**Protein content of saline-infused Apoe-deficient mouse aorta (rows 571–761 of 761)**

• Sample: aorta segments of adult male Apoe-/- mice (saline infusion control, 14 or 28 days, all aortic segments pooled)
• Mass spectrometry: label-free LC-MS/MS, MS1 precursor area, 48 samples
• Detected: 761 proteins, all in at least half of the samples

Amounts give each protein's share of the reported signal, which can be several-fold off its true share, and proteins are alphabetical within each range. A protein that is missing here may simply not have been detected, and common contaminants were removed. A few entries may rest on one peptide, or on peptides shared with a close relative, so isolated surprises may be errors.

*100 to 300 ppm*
{"gene": "Adk", "protein_id": "P55264", "description": "Adenosine kinase"}
{"gene": "Apob", "protein_id": "E9Q414", "description": "Apolipoprotein B-100"}
{"gene": "Arcn1", "protein_id": "Q5XJY5", "description": "Coatomer subunit delta"}
{"gene": "Arpc5", "protein_id": "Q9CPW4", "description": "Actin-related protein 2/3 complex subunit 5"}
{"gene": "Cct3", "protein_id": "P80318", "description": "T-complex protein 1 subunit gamma"}
{"gene": "Chchd3", "protein_id": "Q9CRB9", "description": "MICOS complex subunit Mic19"}
{"gene": "Cnpy2", "protein_id": "Q9QXT0", "description": "Protein canopy homolog 2"}
{"gene": "Col4a1", "protein_id": "P02463", "description": "Collagen alpha-1(IV) chain"}
{"gene": "Cygb", "protein_id": "Q9CX80", "description": "Cytoglobin"}
{"gene": "Dmd", "protein_id": "P11531", "description": "Dystrophin"}
{"gene": "Dync1i2", "protein_id": "A2BFF9", "description": "Cytoplasmic dynein 1 intermediate chain 2"}
{"gene": "Eno3", "protein_id": "P21550", "description": "Beta-enolase"}
{"gene": "Erp44", "protein_id": "Q9D1Q6", "description": "Endoplasmic reticulum resident protein 44"}
{"gene": "Fmo1", "protein_id": "P50285", "description": "Flavin-containing monooxygenase 1"}
{"gene": "Gm20547", "protein_id": "B8JJN0", "description": "Protein Gm20547"}
{"gene": "Got1", "protein_id": "P05201", "description": "Aspartate aminotransferase, cytoplasmic"}
{"gene": "Gpd2", "protein_id": "Q64521", "description": "Glycerol-3-phosphate dehydrogenase, mitochondrial"}
{"gene": "Gyg", "protein_id": "K3W4S6", "description": "Glycogenin-1"}
{"gene": "Itgb3", "protein_id": "O54890", "description": "Integrin beta-3"}
{"gene": "Kank2", "protein_id": "Q8BX02", "description": "KN motif and ankyrin repeat domain-containing protein 2"}
{"gene": "Kpnb1", "protein_id": "P70168", "description": "Importin subunit beta-1"}
{"gene": "Macrod1", "protein_id": "Q922B1", "description": "ADP-ribose glycohydrolase MACROD1"}
{"gene": "Ndufs1", "protein_id": "Q91VD9", "description": "NADH-ubiquinone oxidoreductase 75 kDa subunit, mitochondrial"}
{"gene": "Ndufv2", "protein_id": "Q9D6J6", "description": "NADH dehydrogenase [ubiquinone] flavoprotein 2, mitochondrial"}
{"gene": "Nme1", "protein_id": "P15532", "description": "Nucleoside diphosphate kinase A"}
{"gene": "Npm1", "protein_id": "Q61937", "description": "Nucleophosmin"}
{"gene": "Nutf2", "protein_id": "P61971", "description": "Nuclear transport factor 2"}
{"gene": "Pabpc1", "protein_id": "P29341", "description": "Polyadenylate-binding protein 1"}
{"gene": "Pcca", "protein_id": "Q91ZA3", "description": "Propionyl-CoA carboxylase alpha chain, mitochondrial"}
{"gene": "Plec", "protein_id": "Q9QXS1", "description": "Plectin"}
{"gene": "Prkg1", "protein_id": "P0C605", "description": "cGMP-dependent protein kinase 1"}
{"gene": "Ptbp1", "protein_id": "P17225", "description": "Polypyrimidine tract-binding protein 1"}
{"gene": "Pygm", "protein_id": "Q9WUB3", "description": "Glycogen phosphorylase, muscle form"}
{"gene": "Rab2a", "protein_id": "P53994", "description": "Ras-related protein Rab-2A"}
{"gene": "Rpl24", "protein_id": "Q8BP67", "description": "Large ribosomal subunit protein eL24"}
{"gene": "Rpl30", "protein_id": "P62889", "description": "Large ribosomal subunit protein eL30"}
{"gene": "Rras", "protein_id": "P10833", "description": "Ras-related protein R-Ras"}
{"gene": "Rtcb", "protein_id": "Q99LF4", "description": "RNA-splicing ligase RtcB homolog"}
{"gene": "Scp2", "protein_id": "P32020", "description": "Sterol carrier protein 2"}
{"gene": "Srm", "protein_id": "Q64674", "description": "Spermidine synthase"}
{"gene": "Tpd52l2", "protein_id": "A2AUD5", "description": "Tumor protein D54"}
{"gene": "Txnl1", "protein_id": "Q8CDN6", "description": "Thioredoxin-like protein 1"}
{"gene": "Ube2l3", "protein_id": "P68037", "description": "Ubiquitin-conjugating enzyme E2 L3"}
{"gene": "Ybx1", "protein_id": "P62960", "description": "Y-box-binding protein 1"}
{"gene": "Zbed5", "protein_id": "B2RPU8", "description": "SCAN domain containing 3"}

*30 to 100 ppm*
{"gene": "Abat", "accession": "P61922", "protein": "4-aminobutyrate aminotransferase, mitochondrial"}
{"gene": "Abi3bp", "accession": "Q59IW6", "protein": "Protein Abi3bp"}
{"gene": "Aco1", "accession": "P28271", "protein": "Cytoplasmic aconitate hydratase"}
{"gene": "Adh1", "accession": "P00329", "protein": "Alcohol dehydrogenase 1"}
{"gene": "Adrm1", "accession": "Q9JKV1", "protein": "Proteasomal ubiquitin receptor ADRM1"}
{"gene": "Ahsa1", "accession": "Q8BK64", "protein": "Activator of 90 kDa heat shock protein ATPase homolog 1"}
{"gene": "Akap12", "accession": "Q9WTQ5", "protein": "A-kinase anchor protein 12"}
{"gene": "Akr7a2", "accession": "Q8CG76", "protein": "Aflatoxin B1 aldehyde reductase member 2"}
{"gene": "Aldh1a1", "accession": "P24549", "protein": "Aldehyde dehydrogenase 1A1"}
{"gene": "Ank1", "accession": "Q02357", "protein": "Ankyrin-1"}
{"gene": "Anp32b", "accession": "Q9EST5", "protein": "Acidic leucine-rich nuclear phosphoprotein 32 family member B"}
{"gene": "Anp32e", "accession": "P97822", "protein": "Acidic leucine-rich nuclear phosphoprotein 32 family member E"}
{"gene": "Apeh", "accession": "Q8R146", "protein": "Acylamino-acid-releasing enzyme"}
{"gene": "App", "accession": "P12023", "protein": "Amyloid-beta precursor protein"}
{"gene": "Arhgap1", "accession": "A2AH25", "protein": "Rho GTPase-activating protein 1"}
{"gene": "Atp6v1a", "accession": "P50516", "protein": "V-type proton ATPase catalytic subunit A"}
{"gene": "Bag3", "accession": "Q9JLV1", "protein": "BAG family molecular chaperone regulator 3"}
{"gene": "C4b", "accession": "P01029", "protein": "Complement C4-B"}
{"gene": "Camk2d", "accession": "E9Q1T1", "protein": "Calcium/calmodulin-dependent protein kinase type II subunit delta"}
{"gene": "Cbr3", "accession": "Q8K354", "protein": "Carbonyl reductase [NADPH] 3"}
{"gene": "Cbx3", "accession": "P23198", "protein": "Chromobox protein homolog 3"}
{"gene": "Cct4", "accession": "P80315", "protein": "T-complex protein 1 subunit delta"}
{"gene": "Cct5", "accession": "P80316", "protein": "T-complex protein 1 subunit epsilon"}
{"gene": "Cct7", "accession": "P80313", "protein": "T-complex protein 1 subunit eta"}
{"gene": "Cdv3", "accession": "Q4VAA2", "protein": "Protein CDV3"}
{"gene": "Cfi", "accession": "Q61129", "protein": "Complement factor I"}
{"gene": "Clec3b", "accession": "P43025", "protein": "Tetranectin"}
{"gene": "Clpp", "accession": "O88696", "protein": "ATP-dependent Clp protease proteolytic subunit, mitochondrial"}
{"gene": "Copb1", "accession": "Q9JIF7", "protein": "Coatomer subunit beta"}
{"gene": "Cops8", "accession": "Q8VBV7", "protein": "COP9 signalosome complex subunit 8"}
{"gene": "Coq9", "accession": "Q8K1Z0", "protein": "Ubiquinone biosynthesis protein COQ9, mitochondrial"}
{"gene": "Cox6c", "accession": "Q9CPQ1", "protein": "Cytochrome c oxidase subunit 6C"}
{"gene": "Dbnl", "accession": "Q62418", "protein": "Drebrin-like protein"}
{"gene": "Dctn2", "accession": "Q99KJ8", "protein": "Dynactin subunit 2"}
{"gene": "Dnpep", "accession": "Q9Z2W0", "protein": "Aspartyl aminopeptidase"}
{"gene": "Dpt", "accession": "Q9QZZ6", "protein": "Dermatopontin"}
{"gene": "Dync1li1", "accession": "Q8R1Q8", "protein": "Cytoplasmic dynein 1 light intermediate chain 1"}
{"gene": "Egfr", "accession": "Q01279", "protein": "Epidermal growth factor receptor"}
{"gene": "Elavl1", "accession": "P70372", "protein": "ELAV-like protein 1"}
{"gene": "Eprs1", "accession": "Q8CGC7", "protein": "Bifunctional glutamate/proline--tRNA ligase"}
{"gene": "Etfdh", "accession": "Q921G7", "protein": "Electron transfer flavoprotein-ubiquinone oxidoreductase, mitochondrial"}
{"gene": "F13a1", "accession": "Q8BH61", "protein": "Coagulation factor XIII A chain"}
{"gene": "Flnb", "accession": "Q80X90", "protein": "Filamin-B"}
{"gene": "G6pdx", "accession": "Q00612", "protein": "Glucose-6-phosphate 1-dehydrogenase X"}
{"gene": "Ganab", "accession": "Q8BHN3", "protein": "Neutral alpha-glucosidase AB"}
{"gene": "Glod4", "accession": "Q9CPV4", "protein": "Glyoxalase domain-containing protein 4"}
{"gene": "Gm6472", "accession": "J3QJZ3", "protein": ""}
{"gene": "H1-5", "accession": "P43276", "protein": "Histone H1.5"}
{"gene": "H2az1", "accession": "P0C0S6", "protein": "Histone H2A.Z"}
{"gene": "Hnrnpd", "accession": "Q60668", "protein": "Heterogeneous nuclear ribonucleoprotein D0"}
{"gene": "Hnrnpf", "accession": "Q9Z2X1", "protein": "Heterogeneous nuclear ribonucleoprotein F"}
{"gene": "Htra1", "accession": "Q9R118", "protein": "Serine protease HTRA1"}
{"gene": "Itga5", "accession": "P11688", "protein": "Integrin alpha-5"}
{"gene": "Jph2", "accession": "Q9ET78", "protein": "Junctophilin-2"}
{"gene": "Kif5b", "accession": "Q61768", "protein": "Kinesin-1 heavy chain"}
{"gene": "Lama4", "accession": "P97927", "protein": "Laminin subunit alpha-4"}
{"gene": "Lamp1", "accession": "P11438", "protein": "Lysosome-associated membrane glycoprotein 1"}
{"gene": "Lims2", "accession": "Q91XD2", "protein": "LIM and senescent cell antigen-like-containing domain protein 2"}
{"gene": "Lxn", "accession": "P70202", "protein": "Latexin"}
{"gene": "Lypla1", "accession": "P97823", "protein": "Acyl-protein thioesterase 1"}
{"gene": "Map1b", "accession": "P14873", "protein": "Microtubule-associated protein 1B"}
{"gene": "Map3k20", "accession": "Q9ESL4", "protein": "Mitogen-activated protein kinase kinase kinase 20"}
{"gene": "Mapk3", "accession": "Q63844", "protein": "Mitogen-activated protein kinase 3"}
{"gene": "Mapre1", "accession": "Q61166", "protein": "Microtubule-associated protein RP/EB family member 1"}
{"gene": "Mfap5", "accession": "Q9QZJ6", "protein": "Microfibrillar-associated protein 5"}
{"gene": "Ncam1", "accession": "P13595", "protein": "Neural cell adhesion molecule 1"}
{"gene": "Ncl", "accession": "P09405", "protein": "Nucleolin"}
{"gene": "Ndufa2", "accession": "Q9CQ75", "protein": "NADH dehydrogenase [ubiquinone] 1 alpha subcomplex subunit 2"}
{"gene": "Ndufa8", "accession": "Q9DCJ5", "protein": "NADH dehydrogenase [ubiquinone] 1 alpha subcomplex subunit 8"}
{"gene": "Ndufb10", "accession": "Q9DCS9", "protein": "NADH dehydrogenase [ubiquinone] 1 beta subcomplex subunit 10"}
{"gene": "Ndufs8", "accession": "Q8K3J1", "protein": "NADH dehydrogenase [ubiquinone] iron-sulfur protein 8, mitochondrial"}
{"gene": "Ndufv1", "accession": "Q91YT0", "protein": "NADH dehydrogenase [ubiquinone] flavoprotein 1, mitochondrial"}
{"gene": "Nebl", "accession": "Q9DC07", "protein": "LIM zinc-binding domain-containing Nebulette"}
{"gene": "Nucb1", "accession": "Q02819", "protein": "Nucleobindin-1"}
{"gene": "Otub1", "accession": "Q7TQI3", "protein": "Ubiquitin thioesterase OTUB1"}
{"gene": "P01843", "accession": "P01843", "protein": "Ig lambda-1 chain C region"}
{"gene": "Pak2", "accession": "Q8CIN4", "protein": "Serine/threonine-protein kinase PAK 2"}
{"gene": "Pdcd6", "accession": "P12815", "protein": "Programmed cell death protein 6"}
{"gene": "Pfkp", "accession": "Q8C605", "protein": "6-phosphofructokinase"}
{"gene": "Phb1", "accession": "P67778", "protein": "Prohibitin 1"}
{"gene": "Phpt1", "accession": "Q9DAK9", "protein": "14 kDa phosphohistidine phosphatase"}
{"gene": "Plin3", "accession": "Q9DBG5", "protein": "Perilipin-3"}
{"gene": "Plp2", "accession": "Q9R1Q7", "protein": "Proteolipid protein 2"}
{"gene": "Plpbp", "accession": "Q9Z2Y8", "protein": "Pyridoxal phosphate homeostasis protein"}
{"gene": "Por", "accession": "P37040", "protein": "NADPH--cytochrome P450 reductase"}
{"gene": "Ppp2r2a", "accession": "Q6P1F6", "protein": "Serine/threonine-protein phosphatase 2A 55 kDa regulatory subunit B alpha isoform"}
{"gene": "Prdx4", "accession": "O08807", "protein": "Peroxiredoxin-4"}
{"gene": "Prkar1a", "accession": "Q9DBC7", "protein": "cAMP-dependent protein kinase type I-alpha regulatory subunit"}
{"gene": "Prkcsh", "accession": "O08795", "protein": "Glucosidase 2 subunit beta"}
{"gene": "Psma4", "accession": "Q9R1P0", "protein": "Proteasome subunit alpha type-4"}
{"gene": "Psmb4", "accession": "P99026", "protein": "Proteasome subunit beta type-4"}
{"gene": "Psmb6", "accession": "Q60692", "protein": "Proteasome subunit beta type-6"}
{"gene": "Psmd2", "accession": "Q8VDM4", "protein": "26S proteasome non-ATPase regulatory subunit 2"}
{"gene": "Ptpa", "accession": "P58389", "protein": "Serine/threonine-protein phosphatase 2A activator"}
{"gene": "Ptpn11", "accession": "P35235", "protein": "Tyrosine-protein phosphatase non-receptor type 11"}
{"gene": "Purb", "accession": "O35295", "protein": "Transcriptional regulator protein Pur-beta"}
{"gene": "Q91V76", "accession": "Q91V76", "protein": "Ester hydrolase C11orf54 homolog"}
{"gene": "Rab10", "accession": "P61027", "protein": "Ras-related protein Rab-10"}
{"gene": "Rab1b", "accession": "Q9D1G1", "protein": "Ras-related protein Rab-1B"}
{"gene": "Ranbp1", "accession": "P34022", "protein": "Ran-specific GTPase-activating protein"}
{"gene": "Rars1", "accession": "Q9D0I9", "protein": "Arginine--tRNA ligase, cytoplasmic"}
{"gene": "Reep5", "accession": "G3X8R0", "protein": "Receptor accessory protein 5, isoform CRA_a"}
{"gene": "Rexo2", "accession": "Q9D8S4", "protein": "Oligoribonuclease, mitochondrial"}
{"gene": "Rpl12", "accession": "P35979", "protein": "Large ribosomal subunit protein uL11"}
{"gene": "Rpl4", "accession": "Q9D8E6", "protein": "Large ribosomal subunit protein uL4"}
{"gene": "Rpl7", "accession": "P14148", "protein": "Large ribosomal subunit protein uL30"}
{"gene": "Rpl8", "accession": "P62918", "protein": "Large ribosomal subunit protein uL2"}
{"gene": "Rps21", "accession": "Q9CQR2", "protein": "Small ribosomal subunit protein eS21"}
{"gene": "Sec22b", "accession": "O08547", "protein": "Vesicle-trafficking protein SEC22b"}
{"gene": "Sec23a", "accession": "Q01405", "protein": "Protein transport protein Sec23A"}
{"gene": "Sec31a", "accession": "Q3UPL0", "protein": "Protein transport protein Sec31A"}
{"gene": "Septin6", "accession": "Q9R1T4", "protein": "Septin-6"}
{"gene": "Serpina3n", "accession": "G3X8T9", "protein": "Serine (Or cysteine) peptidase inhibitor, clade A, member 3N, isoform CRA_a"}
{"gene": "Serpine2", "accession": "Q07235", "protein": "Glia-derived nexin"}
{"gene": "Serpinf2", "accession": "Q61247", "protein": "Alpha-2-antiplasmin"}
{"gene": "Serping1", "accession": "P97290", "protein": "Plasma protease C1 inhibitor"}
{"gene": "Sfxn1", "accession": "Q99JR1", "protein": "Sideroflexin-1"}
{"gene": "Snap23", "accession": "Q9D3L3", "protein": "Synaptosomal-associated protein"}
{"gene": "Sncg", "accession": "Q9Z0F7", "protein": "Gamma-synuclein"}
{"gene": "Snrpd3", "accession": "P62320", "protein": "Small nuclear ribonucleoprotein Sm D3"}
{"gene": "Sntb1", "accession": "Q99L88", "protein": "Beta-1-syntrophin"}
{"gene": "Sntb2", "accession": "Q61235", "protein": "Beta-2-syntrophin"}
{"gene": "Snx18", "accession": "Q8C788", "protein": "Sorting nexin"}
{"gene": "Snx6", "accession": "Q6P8X1", "protein": "Sorting nexin-6"}
{"gene": "Sparc", "accession": "P07214", "protein": "SPARC"}
{"gene": "Spta1", "accession": "P08032", "protein": "Spectrin alpha chain, erythrocytic 1"}
{"gene": "Sri", "accession": "Q6P069", "protein": "Sorcin"}
{"gene": "Srsf1", "accession": "H7BX95", "protein": "Serine/arginine-rich-splicing factor 1"}
{"gene": "Ssbp1", "accession": "Q9CYR0", "protein": "Single-stranded DNA-binding protein, mitochondrial"}
{"gene": "Stk24", "accession": "Q99KH8", "protein": "Serine/threonine-protein kinase 24"}
{"gene": "Stx12", "accession": "Q9ER00", "protein": "Syntaxin-12"}
{"gene": "Sun2", "accession": "Q8BJS4", "protein": "SUN domain-containing protein 2"}
{"gene": "Tardbp", "accession": "Q921F2", "protein": "TAR DNA-binding protein 43"}
{"gene": "Txndc17", "accession": "Q9CQM5", "protein": "Thioredoxin domain-containing protein 17"}
{"gene": "Txnrd1", "accession": "Q9JMH6", "protein": "Thioredoxin reductase 1, cytoplasmic"}
{"gene": "Uggt1", "accession": "Q6P5E4", "protein": "UDP-glucose:glycoprotein glucosyltransferase 1"}
{"gene": "Ugp2", "accession": "Q91ZJ5", "protein": "UTP--glucose-1-phosphate uridylyltransferase"}
{"gene": "Vwa5a", "accession": "Q99KC8", "protein": "von Willebrand factor A domain-containing protein 5A"}
{"gene": "Wars1", "accession": "P32921", "protein": "Tryptophan--tRNA ligase, cytoplasmic"}

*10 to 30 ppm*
{"gene": "Dbt", "protein_id": "P53395", "name": "Lipoamide acyltransferase component of branched-chain alpha-keto acid dehydrogenase complex, mitochondrial"}
{"gene": "Fkbp4", "protein_id": "P30416", "name": "Peptidyl-prolyl cis-trans isomerase FKBP4"}
{"gene": "Glg1", "protein_id": "Q61543", "name": "Golgi apparatus protein 1"}
{"gene": "Rab5a", "protein_id": "Q9CQD1", "name": "Ras-related protein Rab-5A"}
{"gene": "Rps10", "protein_id": "P63325", "name": "Small ribosomal subunit protein eS10"}
{"gene": "Sptb", "protein_id": "Q3UGX2", "name": "Spectrin beta 1"}
{"gene": "Vwf", "protein_id": "E9QPU1", "name": "von Willebrand factor"}